Danio rerio pip4k2c Phosphatidylinositol 5-phosphate 4-kinase type-2 gamma

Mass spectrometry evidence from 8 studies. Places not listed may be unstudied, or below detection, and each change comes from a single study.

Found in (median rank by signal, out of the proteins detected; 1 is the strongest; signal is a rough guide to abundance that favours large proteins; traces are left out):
* retina  rank 190 of 1300 (1 study)
* brain  rank 420 of 800 (1 study)
* sperm  rank 2000 of 4700 (1 study)
* embryo  rank 2700 of 5700 (2 studies, 1900 to 3500)
* PAC2 cells  rank 3100 of 6400 (1 study)
* larval trunk  rank 2900 of 5700 (1 study)
* liver  rank 3200 of 5200 (1 study)

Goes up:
* zebrafish PAC2 embryonic cell line cultured cells | day 28 (late stationary phase) vs day 4 (early exponential phase) | 1.6x (n=3)
* zebrafish PAC2 embryonic cell line cultured cells | day 18 (early stationary phase) vs day 7 (mid-exponential phase) | 1.6x (n=3)